**Homo sapiens Mediator of RNA polymerase II transcription subunit 19 (MED19)**

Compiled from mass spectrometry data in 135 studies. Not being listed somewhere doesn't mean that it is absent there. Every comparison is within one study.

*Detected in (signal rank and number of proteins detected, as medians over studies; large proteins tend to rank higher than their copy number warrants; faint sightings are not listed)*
  HSB-2 cells	no. 940 of 3300 (1 study)
  cultured cancer cells	no. 1800 of 8300 (1 study)
  SCaBER cells	no. 1900 of 5400 (1 study)
  fibroblasts	no. 2500 of 7600 (1 study)
  Kasumi-1 cells	no. 1900 of 3000 (1 study)
  jejunal enteroids	no. 2900 of 6700 (1 study)
  BeWo b30 cells	no. 2300 of 4000 (1 study)
  QBI-293 cells	no. 3100 of 7000 (1 study)
  HEK293T cells	no. 3200 of 7400 (7 studies, 1200 to 5200)
  iPSC-derived cardiomyocytes	no. 3500 of 8600 (2 studies, 1800 to 5200)
  SUM159PT cells	no. 3200 of 6400 (1 study)
  prostate cancer cells	no. 4000 of 9600 (1 study)
  UM-UC-3 cells	no. 3000 of 5200 (1 study)
  SW1463 cells	no. 3900 of 8600 (1 study)
  SK-MEL-239 cells	no. 2900 of 4700 (1 study)
  iPSC-derived macrophages	no. 4000 of 9100 (1 study)
  PANC-1 cells	no. 3800 of 8200 (2 studies, 3700 to 3900)
  induced pluripotent stem cells	no. 3600 of 7500 (4 studies, 3200 to 4300)
  Huh7 cells	no. 4100 of 9000 (4 studies, 3400 to 6300)
  KYSE-270 cells	no. 3900 of 8300 (1 study)
  KM12 cells	no. 3600 of 6700 (1 study)
  HMC3 cells	no. 3900 of 8100 (2 studies, 3200 to 4700)
  DLD-1 cells	no. 4300 of 8900 (3 studies, 3800 to 5900)
  MelJuSo cells	no. 3700 of 6700 (1 study)
  Merkel cell carcinoma xenograft tumor (Homo sapiens with Mus musculus)	no. 4700 of 11000 (1 study)
  lymphoma cell lines	no. 4400 of 9100 (1 study)
  A549 cells	no. 4000 of 7500 (3 studies, 3500 to 4000)
  HAP1 cells	no. 4300 of 8600 (3 studies, 4100 to 5400)
  cancer cell lines	no. 3900 of 7300 (1 study)
  OVCAR-8 cells	no. 3800 of 6600 (1 study)
  U2OS cells	no. 4200 of 7800 (6 studies, 2800 to 5600)
  HCT116 cells	no. 3900 of 6700 (7 studies, 1700 to 6200)
  A375 cells	no. 3800 of 6400 (4 studies, 3400 to 5100)
  hESC-derived organoids	no. 4100 of 7200 (1 study)
  COR-L24 cells	no. 4500 of 8500 (1 study)
  SK-MEL-28 cells	no. 5300 of 11000 (1 study)
  SNU-423 cells	no. 4200 of 6600 (1 study)
  NCI-H660 cells	no. 5000 of 9500 (1 study)
  A549 cells (Homo sapiens with Human adenovirus C serotype 5)	no. 3900 of 5600 (1 study)
  K562 cells	no. 4500 of 7600 (2 studies, 4200 to 4800)
  SK-MEL-147 cells	no. 4600 of 8000 (1 study)
  BT-474 cells	no. 4600 of 8000 (2 studies, 4100 to 5200)
  LS1034 cells	no. 4600 of 7900 (1 study)
  HEK293 cells	no. 4600 of 7600 (8 studies, middle half 4200 to 4900)
  Jurkat cells	no. 4700 of 7900 (4 studies, 3800 to 5900)
  induced neurons	no. 4400 of 6700 (2 studies, 3900 to 4900)
  RC-K8 cells	no. 4800 of 7800 (1 study)
  NCI-H292 cells	no. 4200 of 6000 (1 study)
  BLM cells	no. 4700 of 7700 (1 study)
  A431 cells	no. 4800 of 8000 (2 studies, 4400 to 5200)
  LM2 cells	no. 4600 of 7100 (1 study)
  LPS141 cells	no. 5000 of 8200 (1 study)
  medulloblastoma	no. 4700 of 7200 (1 study)
  SW480 cells	no. 5100 of 8500 (3 studies, 2800 to 5900)
  THP-1 cells	no. 4500 of 6400 (1 study)
  Hep3B2.1-7 cells	no. 4500 of 6600 (1 study)
  D283 Med cells	no. 5500 of 9600 (1 study)
  T-ALL cells	no. 4800 of 7500 (1 study)
  iPSC-derived endothelial cells	no. 4600 of 6700 (1 study)
  HaCaT cells	no. 5300 of 9000 (2 studies, 5000 to 5700)
  SW620 cells	no. 5000 of 7900 (1 study)
  colon organoids	no. 4700 of 6800 (1 study)
  fibroblasts (Homo sapiens with human cytomegalovirus)	no. 4600 of 6600 (1 study)
  leukemic stem/progenitor cells	no. 5000 of 7800 (1 study)
  MCF7 cells	no. 5100 of 7900 (4 studies, 4700 to 5700)
  NCI-H1975 cells	no. 5100 of 7900 (1 study)
  LS180 cells	no. 6000 of 11000 (1 study)
  LNCaP cells	no. 5400 of 8800 (1 study)
  Huh7 cells (Homo sapiens with MERS coronavirus)	no. 4800 of 6900 (1 study)
  iPSC-derived neurons	no. 5200 of 8100 (3 studies, 4100 to 5600)
  LP-1 cells	no. 5300 of 8100 (1 study)
  endothelial colony forming cells	no. 5300 of 8300 (1 study)
  mobilized peripheral blood CD34+ cells	no. 5400 of 8300 (1 study)
  MEG-01 cells	no. 5100 of 7400 (1 study)
  HepG2 cells	no. 5400 of 8200 (3 studies, 2500 to 5700)
  OVCAR-3 cells	no. 5500 of 8700 (2 studies, 4800 to 6300)
  OPM-2 cells	no. 5400 of 8100 (1 study)
  HT-1080 cells	no. 5400 of 8200 (1 study)
  PSN1 cells	no. 5700 of 8900 (1 study)
  SK-MEL-2 cells	no. 5400 of 8000 (1 study)
  SU.86.86 cells	no. 5400 of 7900 (1 study)
  HT-29 cells	no. 6000 of 9400 (2 studies, 5900 to 6000)
  Flp-In T-REx 293 cells	no. 5700 of 8300 (1 study)
  PC-3 cells	no. 6100 of 9000 (1 study)
  head and neck squamous cell carcinoma tumor	no. 6300 of 9200 (1 study)
  T-REx-293 cells	no. 6200 of 8900 (1 study)
  SNU-C5 cells (Homo sapiens with Escherichia coli)	no. 6400 of 9100 (1 study)
  MDA-MB-468 cells	no. 7200 of 11000 (1 study)
  1321N1 cells	no. 7500 of 11000 (1 study)

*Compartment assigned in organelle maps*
  nucleus	NCI-H2009 cells, NCI-H727 cells, HEK293 cells
  high-density nucleosol, including ribosome	MCF7 cells, NCI-H322 cells, U251 cells

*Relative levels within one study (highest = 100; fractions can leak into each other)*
  haematopoietic and lymphoid cancer cell lines 100, stomach cancer cell lines 66, urinary tract cancer cells 62, autonomic ganglia cancer cell lines 62, down to pleura cancer cell lines 25
  KYSE-270 cells 100, COR-L24 cells 74, SU.86.86 cells 34, TT cells 14
  Huh7 cells 100, PH5CH hepatocytes 84, HuH-6 cells 59, HuH-1 cells 47, down to SNU-387 cells 15
  Huh7 cells 100, PH5CH cells 83, Huh-6 cells 58, HuH-1 cells 47, down to SNU-387 cells 15

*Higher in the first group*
  osteogenic induction for 14 days vs growth medium (day 0), mock control cells — human ASC/TERT1 adipose-derived mesenchymal stem cells carrying an empty vector — 2.3× (n=3)
  osteogenic induction for 14 days vs growth medium (day 0), control shRNA cells — human ASC/TERT1 adipose-derived mesenchymal stem cells carrying a control shRNA vector — 1.8× (n=3)
  EBV infection (2 days) vs uninfected — primary B cells isolated from human peripheral blood and cultured — 1.4× (n=3)
  iPSC 201B7 vs parental dermal fibroblasts — human induced pluripotent stem cells 201B7 vs human dermal fibroblasts HDF1388 in culture — 1.9× (n=3)
  day 3 of neuronal differentiation vs undifferentiated iPSCs — human KOLF2.1J iPSCs differentiated into neurons in culture — 1.6× (n=5)
  day 9 of differentiation vs day 0 iPSCs — human Ff-I01 iPSCs differentiated into hepatocyte-like cells in 2D culture — 1.5× (n=3)
  DON plus prostratin vs untreated — human U937 promonocytic cells — 1.4× (n=3)

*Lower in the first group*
  SARS-CoV-2 infection (24 h) vs mock — human Calu-3 cells — 1.4× (n=3)
  differentiated cells vs stem cells — differentiated epithelial cells of human colon organoids grown in vitro vs stem cells of human colon organoids grown in vitro — 1.9× (n=3)
  5 µM FRB44 vs untreated — patient-derived GNS166 glioma stem cells cultured as adherent neural stem cell cultures — 1.7× (n=4)
  Torin2 (24 h) vs DMSO — human HMC3 microglial cells — 1.7× (n=3)
  DMAG-17 (3 days) vs untreated — proliferative early-passage human IMR90 lung fibroblasts — 1.6× (n=3)
  serum starvation (0.01% FBS, 1 day) vs complete medium — proliferative early-passage human IMR90 lung fibroblasts — 1.7× (n=3)
  induced hepatocytes vs iPSCs, both control — induced hepatocytes differentiated from human iPSCs in culture vs human induced pluripotent stem cells — 1.8× (n=5)
  day 1 vs day 0 of neuronal differentiation — H9 human embryonic stem cells differentiating into induced neurons by NGN2 induction — 1.5× (n=2)
  day 2 vs day 0 of neuronal differentiation — H9 human embryonic stem cells differentiating into induced neurons by NGN2 induction — 1.4× (n=2)
  day 8 vs day 0 of neuronal differentiation — H9 human embryonic stem cells differentiating into induced neurons by NGN2 induction — 1.3× (n=2)
  day 60 vs day 5 of maturation, wild type — human iPSC-derived cardiomyocytes — 3.3× (n=3)
  apical-out suspension culture vs Matrigel culture, both in differentiation medium for 6 days — human jejunal enteroids derived from adult stem cells — 18× (n=4)
  MALAT1 knockdown vs negative control — human LM3 hepatocellular carcinoma cells — quantified only in control (n=3)
  hypoxia vs normoxia, both at pH 7.4 — human SW1222 colorectal cancer cells — 1.8× (n=3)
  Nutlin-3a (24 h) vs DMSO, in parental cells — human U2OS osteosarcoma cells — 1.6× (n=10)

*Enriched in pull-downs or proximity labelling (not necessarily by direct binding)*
  modified AMANZI A RNA pull-down vs sense control RNA pull-down — RNA pull-downs from nuclear extract of human cultured cells — quantified only in AMANZI A modified (n=3)
  BirA*-ARGLU1 pull-down vs BirA* alone, both vehicle-treated — BioID streptavidin pull-downs of BirA*-ARGLU1 from human Flp-In T-REx 293 cells vs streptavidin pull-downs of BirA* control from human Flp-In T-REx 293 cells — quantified only in ARGLU1 vehicle (n=2)
  GFP-TRIB2 pull-down vs GFP alone — anti-GFP pull-downs from human HEK293T cells transiently expressing GFP-fusion proteins — 8.2× (n=3)
  anti-GFP vs anti-IgG pull-down, cells expressing mRFP-Q74 and GFP-SPP — immunoprecipitates from human HEK293T cells — quantified only in anti-GFP, Q74+SPP (n=3)
  HA-RPB3 pull-down vs untagged control pull-down — anti-HA pull-downs of the chromatin fraction from human U2OS SPT6-AID cells — 3.3× (n=3)

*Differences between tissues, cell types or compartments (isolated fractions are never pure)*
  nucleus vs cytosol, resting cells — Homo sapiens CD4+ T cells — 2.6× higher (n=3)
  nuclear vs cytoplasmic fraction, mock-infected — Homo sapiens foreskin fibroblasts — quantified only in Nucleus mock (n=3)
  HepG2 cells vs PH5CH hepatocytes — Homo sapiens — 1.9× lower (n=3)
  HLE cells vs PH5CH hepatocytes — Homo sapiens — 2.4× lower (n=3)

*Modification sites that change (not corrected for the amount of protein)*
  S226 phosphorylation (A0JLT2): vincristine vs untreated — human BE(2)-C MYCN-amplified neuroblastoma cells — 2.2× lower (n=3)
  S226 phosphorylation (A0JLT2): USP7 inhibitor (2 h) vs untreated — human retinal pigment epithelial cells — 1.5× lower (n=3)
  S226 phosphorylation (A0JLT2): USP7 inhibitor (4 h) vs untreated — human retinal pigment epithelial cells — 1.4× lower (n=2)
  T192 phosphorylation (A0JLT2): cisplatin for 24 h vs untreated, V5 control cells — human OVCAR5 ovarian cancer cells — quantified only in V5 cisplatin 24h (n=4)
  T192 phosphorylation (A0JLT2): cisplatin for 24 h vs untreated, V5-CT45 cells — human OVCAR5 ovarian cancer cells — quantified only in CT45 cisplatin 24h (n=4)